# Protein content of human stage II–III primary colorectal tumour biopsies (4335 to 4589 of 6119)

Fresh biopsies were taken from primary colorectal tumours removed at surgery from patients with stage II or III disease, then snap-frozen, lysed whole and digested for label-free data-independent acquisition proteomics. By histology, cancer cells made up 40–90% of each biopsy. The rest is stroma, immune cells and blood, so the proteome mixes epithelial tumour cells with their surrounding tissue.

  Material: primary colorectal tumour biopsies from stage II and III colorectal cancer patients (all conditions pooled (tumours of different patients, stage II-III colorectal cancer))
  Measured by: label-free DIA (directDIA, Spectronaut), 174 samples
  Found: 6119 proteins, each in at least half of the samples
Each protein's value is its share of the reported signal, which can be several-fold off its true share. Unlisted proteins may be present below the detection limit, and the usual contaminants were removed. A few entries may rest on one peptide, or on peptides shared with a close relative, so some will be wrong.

| gene | abundance (ppm) | seen in |
| --- | --- | --- |
| FIBP | 45 | 166/174 |
| SPARC | 45 | 161/174 |
| ST6GALNAC1 | 45 | 153/174 |
| SERPINA6 | 45 | 114/174 |
| ATE1 | 45 | 148/174 |
| MAVS | 45 | 166/174 |
| HTATSF1 | 45 | 172/174 |
| XPC | 45 | 159/174 |
| RHOB | 45 | 162/174 |
| NMD3 | 45 | 173/174 |
| QPRT | 45 | 157/174 |
| CHORDC1 | 45 | 173/174 |
| COX17 | 45 | 120/174 |
| FKBP7 | 45 | 164/174 |
| ARRB2 | 45 | 166/174 |
| FNBP4 | 45 | 157/174 |
| DESI1 | 45 | 142/174 |
| VWA2 | 45 | 127/174 |
| ATR | 45 | 145/174 |
| ESF1 | 45 | 169/174 |
| ANTXR2 | 45 | 161/174 |
| YAP1 | 45 | 154/174 |
| PDXP | 45 | 148/174 |
| RAB24 | 45 | 159/174 |
| PTPMT1 | 45 | 152/174 |
| EFEMP2 | 45 | 136/174 |
| TBC1D20 | 45 | 104/174 |
| ANKFY1 | 45 | 172/174 |
| PLEKHF1 | 45 | 122/174 |
| PTER | 45 | 162/174 |
| SMN1 | 45 | 139/174 |
| INTS6 | 45 | 155/174 |
| DUOXA2 | 45 | 95/174 |
| TGS1 | 45 | 144/174 |
| MAP1A | 45 | 135/174 |
| FSTL1 | 45 | 162/174 |
| YTHDF2 | 45 | 170/174 |
| ZFR | 45 | 171/174 |
| PC | 45 | 159/174 |
| PTGS2 | 45 | 138/174 |
| GSTZ1 | 45 | 160/174 |
| REPIN1 | 45 | 142/174 |
| ACOX2 | 45 | 150/174 |
| KIF11 | 45 | 153/174 |
| TIGAR | 45 | 173/174 |
| PDLIM2 | 45 | 129/174 |
| TPRN | 45 | 147/174 |
| LRRFIP2 | 45 | 166/174 |
| MTARC2 | 45 | 167/174 |
| DDX41 | 45 | 159/174 |
| PRKG1 | 45 | 146/174 |
| PHF23 | 45 | 131/174 |
| LANCL2 | 45 | 167/174 |
| NT5C3A | 45 | 173/174 |
| ACSF2 | 45 | 170/174 |
| RBX1 | 45 | 160/174 |
| UBE2H | 45 | 171/174 |
| TXNDC9 | 45 | 167/174 |
| TPPP3 | 45 | 164/174 |
| PPIL2 | 44 | 144/174 |
| GOLGA5 | 44 | 162/174 |
| ATM | 44 | 154/174 |
| TMEM161A | 44 | 97/174 |
| THG1L | 44 | 116/174 |
| IGLV8-61 | 44 | 108/174 |
| ISY1 | 44 | 131/174 |
| DAP | 44 | 150/174 |
| CD46 | 44 | 140/174 |
| STXBP1 | 44 | 161/174 |
| NTMT1 | 44 | 154/174 |
| TMEM50A | 44 | 133/174 |
| WIPF2 | 44 | 140/174 |
| ADI1 | 44 | 171/174 |
| KPNA3 | 44 | 174/174 |
| DNTTIP1 | 44 | 109/174 |
| SULT2B1 | 44 | 142/174 |
| USP19 | 44 | 156/174 |
| PIGG | 44 | 130/174 |
| PHAX | 44 | 156/174 |
| PXN | 44 | 167/174 |
| ARHGAP5 | 44 | 144/174 |
| ESRP2 | 44 | 161/174 |
| COMMD7 | 44 | 154/174 |
| IQCB1 | 44 | 103/174 |
| PPP1R13L | 44 | 155/174 |
| GPD1 | 44 | 130/174 |
| AMY2B | 44 | 144/174 |
| AP3S1 | 44 | 172/174 |
| TRIO | 44 | 161/174 |
| LACTB | 44 | 171/174 |
| FLAD1 | 44 | 163/174 |
| CDK7 | 44 | 158/174 |
| NISCH | 44 | 131/174 |
| PRRC2B | 44 | 146/174 |
| AKAP17A | 44 | 159/174 |
| POLR2E | 44 | 165/174 |
| TRMT6 | 44 | 165/174 |
| EOGT | 44 | 139/174 |
| IGHV1-69 | 44 | 147/174 |
| PCM1 | 44 | 153/174 |
| GRK6 | 44 | 126/174 |
| TUBAL3 | 44 | 106/174 |
| BCR | 44 | 150/174 |
| HSPA12A | 44 | 164/174 |
| CDHR2 | 44 | 132/174 |
| PLA2G4A | 44 | 150/174 |
| ACE | 44 | 158/174 |
| ZNF687 | 44 | 152/174 |
| MRPL47 | 44 | 173/174 |
| SNX7 | 44 | 138/174 |
| SF3B5 | 44 | 169/174 |
| SCPEP1 | 43 | 166/174 |
| CDC16 | 43 | 129/174 |
| TOM1L2 | 43 | 154/174 |
| SDR16C5 | 43 | 117/174 |
| MTPAP | 43 | 138/174 |
| DDX20 | 43 | 166/174 |
| PLEKHO2 | 43 | 164/174 |
| FXN | 43 | 159/174 |
| CDK6 | 43 | 145/174 |
| SLC1A4 | 43 | 158/174 |
| NELFA | 43 | 171/174 |
| SEC63 | 43 | 171/174 |
| YKT6 | 43 | 170/174 |
| HDAC1 | 43 | 166/174 |
| GLRX5 | 43 | 160/174 |
| LXN | 43 | 162/174 |
| NCKAP1L | 43 | 145/174 |
| SLC38A10 | 43 | 155/174 |
| LGALSL | 43 | 142/174 |
| AURKA | 43 | 116/174 |
| RPL19 | 43 | 172/174 |
| RBM27 | 43 | 164/174 |
| MME | 43 | 144/174 |
| B4GALT4 | 43 | 154/174 |
| CHMP1A | 43 | 164/174 |
| USP4 | 43 | 132/174 |
| CDK12 | 43 | 155/174 |
| SYMPK | 43 | 174/174 |
| FARP2 | 43 | 156/174 |
| NECTIN2 | 43 | 135/174 |
| TRIM38 | 43 | 145/174 |
| RNF114 | 43 | 155/174 |
| NDUFA2 | 43 | 151/174 |
| AARSD1 | 43 | 161/174 |
| ADD2 | 43 | 90/174 |
| RFTN1 | 43 | 140/174 |
| CDC42BPG | 43 | 125/174 |
| PCBD2 | 43 | 105/174 |
| GIMAP8 | 43 | 124/174 |
| NPTN | 43 | 138/174 |
| NIBAN1 | 43 | 165/174 |
| RSRC2 | 43 | 151/174 |
| CIP2A | 42 | 123/174 |
| MAPRE2 | 42 | 170/174 |
| AKAP8L | 42 | 157/174 |
| KNOP1 | 42 | 100/174 |
| DPY19L1 | 42 | 147/174 |
| SLC25A40 | 42 | 162/174 |
| PALM2AKAP2 | 42 | 156/174 |
| EIF1AD | 42 | 147/174 |
| SURF6 | 42 | 146/174 |
| DDX24 | 42 | 173/174 |
| NEDD4 | 42 | 164/174 |
| MYCBP2 | 42 | 137/174 |
| G3BP2 | 42 | 169/174 |
| SVIL | 42 | 172/174 |
| BABAM2 | 42 | 169/174 |
| CARD16 | 42 | 150/174 |
| ARL8A | 42 | 170/174 |
| GOSR2 | 42 | 158/174 |
| PRUNE2 | 42 | 143/174 |
| RAB20 | 42 | 113/174 |
| PPP6R2 | 42 | 158/174 |
| DAB2IP | 42 | 152/174 |
| NUDT3 | 42 | 113/174 |
| NELFB | 42 | 168/174 |
| XRCC4 | 42 | 136/174 |
| ITM2C | 42 | 141/174 |
| ATP6V0A2 | 42 | 163/174 |
| MAP1B | 42 | 171/174 |
| THYN1 | 42 | 151/174 |
| ANO10 | 42 | 159/174 |
| SELENOT | 42 | 133/174 |
| WDR74 | 42 | 152/174 |
| GCFC2 | 42 | 132/174 |
| HYPK | 42 | 161/174 |
| MUC4 | 42 | 158/174 |
| GIT2 | 42 | 159/174 |
| MAP4K4 | 42 | 113/174 |
| LYAR | 42 | 171/174 |
| PPM1L | 42 | 111/174 |
| SERAC1 | 42 | 129/174 |
| MAP2K1 | 42 | 167/174 |
| SGSM3 | 41 | 124/174 |
| ALDH1L1 | 41 | 148/174 |
| GOLGA1 | 41 | 146/174 |
| CTDP1 | 41 | 110/174 |
| SLC9A3 | 41 | 103/174 |
| PTGR3 | 41 | 145/174 |
| CUL5 | 41 | 173/174 |
| CD109 | 41 | 150/174 |
| EMILIN2 | 41 | 155/174 |
| MAN2C1 | 41 | 150/174 |
| ZWILCH | 41 | 154/174 |
| SH2D4A | 41 | 140/174 |
| PDE3A | 41 | 140/174 |
| SNX14 | 41 | 111/174 |
| PIR | 41 | 139/174 |
| NUP43 | 41 | 159/174 |
| PRXL2B | 41 | 156/174 |
| GTF3C5 | 41 | 170/174 |
| DHRS4 | 41 | 171/174 |
| GUCY2C | 41 | 149/174 |
| GCLM | 41 | 164/174 |
| DSC2 | 41 | 160/174 |
| BAG4 | 41 | 141/174 |
| LAMTOR2 | 41 | 158/174 |
| NSA2 | 41 | 117/174 |
| MMP1 | 41 | 110/174 |
| ARRDC1 | 41 | 148/174 |
| SDCBP2 | 41 | 148/174 |
| SCFD2 | 41 | 170/174 |
| BMP2K | 41 | 145/174 |
| OSCAR | 41 | 91/174 |
| SLC35D1 | 41 | 130/174 |
| DCAF13 | 41 | 150/174 |
| EXOSC10 | 41 | 171/174 |
| BAG5 | 41 | 163/174 |
| TRAF2 | 41 | 113/174 |
| BAIAP2 | 41 | 141/174 |
| NIPSNAP1 | 41 | 172/174 |
| ATRX | 41 | 157/174 |
| GAL3ST2 | 41 | 148/174 |
| MTA3 | 41 | 135/174 |
| PTCD1 | 41 | 167/174 |
| FAF2 | 41 | 172/174 |
| CYBC1 | 41 | 140/174 |
| NUDCD3 | 40 | 164/174 |
| PALS1 | 40 | 149/174 |
| MRPS34 | 40 | 160/174 |
| NOS2 | 40 | 133/174 |
| CERT1 | 40 | 163/174 |
| CCS | 40 | 133/174 |
| CCDC134 | 40 | 118/174 |
| SYNE3 | 40 | 142/174 |
| SEPTIN10 | 40 | 174/174 |
| PARS2 | 40 | 166/174 |
| KANK3 | 40 | 101/174 |
| TK2 | 40 | 104/174 |
| DICER1 | 40 | 153/174 |
| BIRC6 | 40 | 172/174 |
| MRPL48 | 40 | 160/174 |
| RELA | 40 | 155/174 |
| AKT1 | 40 | 128/174 |